**Inositol polyphosphate multikinase (IPMK) in Homo sapiens [Q8NFU5]**

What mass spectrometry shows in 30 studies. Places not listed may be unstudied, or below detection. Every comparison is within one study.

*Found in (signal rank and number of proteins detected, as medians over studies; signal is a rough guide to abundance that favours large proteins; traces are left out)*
  IMR-32 cells: #1400 of 3200 (1 study)
  trophectoderm-like cells: #2300 of 8600 (1 study)
  naive pluripotent stem cells: #2000 of 4300 (1 study)
  embryonic stem cells: #3200 of 7200 (1 study)
  Caco-2 cells: #3300 of 5200 (1 study)
  GP2d cells: #3700 of 6200 (1 study)
  RCC4 cells: #3900 of 6300 (1 study)
  AML cells: #4400 of 6600 (1 study)
  RKO cells: #4600 of 7400 (1 study)
  K029A cells: #4600 of 6600 (1 study)
  microglia: #4900 of 7200 (1 study)
  U-87 MG cells: #5100 of 7400 (1 study)
  induced pluripotent stem cells: #5700 of 8800 (2 studies, 5200 to 6100)
  embryoid bodies: #6100 of 9500 (1 study)
  SH-SY5Y cells: #5900 of 8700 (1 study)
  Mast97 cells: #6100 of 8700 (1 study)
  MAST109 cells: #6100 of 8700 (1 study)
  Huh7 cells: #7200 of 11000 (1 study)
  MDA-MB-468 cells: #7500 of 11000 (1 study)

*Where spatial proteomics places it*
  cytosol, including cytoskeleton (UniProt gives nucleus): HCC827 cells
  cytosol (UniProt gives nucleus): HEK293 cells

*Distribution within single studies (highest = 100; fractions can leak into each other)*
  T47D cells 100, HCC38 cells 78, HCC1143 cells 67, CAL-51 cells 66, down to HCC1419 cells 57
  MDA-MB-453 cells 100, SUM185PE cells 95, HCC2157 cells 75, MDA-MB-468 cells 65, down to HCC1937 cells 49

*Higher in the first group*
  interferon gamma vs untreated, in cultured human cardiac endothelial cells: quantified only in Cardiac IFNγ (n=3)
  WEHI-092 (10 µM, 6 h) vs DMSO, in human DLD-1 colorectal cancer cells: 1.8x (n=5)
  WEHI-092 (6 h) vs DMSO, in human DLD-1 colorectal adenocarcinoma cells: 1.8x (n=5)
  elesclomol with CuCl2 vs vehicle (DMSO), in human HT-1080 fibrosarcoma cells: 1.5x (n=3)

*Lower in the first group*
  vemurafenib (24 h) vs untreated, in human A375 melanoma cells: quantified only in untreated (n=3)
  auxin-induced UPF1 depletion (15 h) vs DMSO, in human HCT116 cells with auxin-inducible degron-tagged UPF1: 1.6x (n=5)
  auxin-induced UPF1 depletion (18 h) vs DMSO, in human HCT116 cells with auxin-inducible degron-tagged UPF1: 1.9x (n=5)
  auxin-induced UPF1 depletion (24 h) vs DMSO, in human HCT116 cells with auxin-inducible degron-tagged UPF1: 2x (n=4)
  day 1 vs day 0 of neuronal differentiation, in H9 human embryonic stem cells differentiating into induced neurons by NGN2 induction: 1.8x (n=2)
  day 2 vs day 0 of neuronal differentiation, in H9 human embryonic stem cells differentiating into induced neurons by NGN2 induction: 2.2x (n=2)
  day 4 vs day 0 of neuronal differentiation, in H9 human embryonic stem cells differentiating into induced neurons by NGN2 induction: 2.3x (n=2)
  day 6 vs day 0 of neuronal differentiation, in H9 human embryonic stem cells differentiating into induced neurons by NGN2 induction: 2.5x (n=2); this study has 3 more such comparisons
  day 14 of neuronal induction vs undifferentiated iPSCs, in human iPSC-derived cells carrying doxycycline-inducible NGN2, cultured feeder-free: quantified only in iPSC (n=3)
  iPSC 201B7 vs parental dermal fibroblasts, in human induced pluripotent stem cells 201B7 vs human dermal fibroblasts HDF1388 in culture: 6.8x (n=3)
  day 3 of neuronal differentiation vs undifferentiated iPSCs, in human KOLF2.1J iPSCs differentiated into neurons in culture: 2.3x (n=5)
  day 7 of neuronal differentiation vs undifferentiated iPSCs, in human KOLF2.1J iPSCs differentiated into neurons in culture: 3.8x (n=5)
  day 10 of neuronal differentiation vs undifferentiated iPSCs, in human KOLF2.1J iPSCs differentiated into neurons in culture: 1.9x (n=5)
  day 14 of neuronal differentiation vs undifferentiated iPSCs, in human KOLF2.1J iPSCs differentiated into neurons in culture: 2.5x (n=5)
  day 21 of neuronal differentiation vs undifferentiated iPSCs, in human KOLF2.1J iPSCs differentiated into neurons in culture: 3.1x (n=5)
  apical-out suspension culture vs Matrigel culture, both in differentiation medium for 6 days, in human jejunal enteroids derived from adult stem cells: 4.6x (n=4)
  pitavastatin (24 h) vs DMSO, in BRAF-inhibitor resistant cells, in human K029A melanoma cells: 1.4x (n=3)
  chronic BRAF-inhibitor resistant vs parental, both DMSO-treated, in human K029A melanoma cells: 2x (n=3)
  WEHI-092 (6 h) vs DMSO, in human MDA-MB-231 breast cancer cells: 1.6x (n=5)

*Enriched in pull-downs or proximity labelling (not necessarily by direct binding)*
  PSMA4-BirA* pull-down vs BirA* alone, in streptavidin pull-downs from human HEK293T (Flp-In T-REx 293) cells with tetracycline-induced expression of the biotin ligase BirA*, grown with biotin: 8.5x (n=4)
  PSMC2-BirA* pull-down vs BirA* alone, in streptavidin pull-downs from human HEK293T (Flp-In T-REx 293) cells with tetracycline-induced expression of the biotin ligase BirA*, grown with biotin: 6.9x (n=4)

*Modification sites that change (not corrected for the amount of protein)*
  S22 phosphorylation (Q8NFU5): 10% serum (10 min) vs untreated, in human HaCaT cells: 1.8x lower (n=4)
  S350 phosphorylation (Q8NFU5): 10% serum (10 min) vs untreated, in human DLD-1 cells: 2.1x lower (n=4)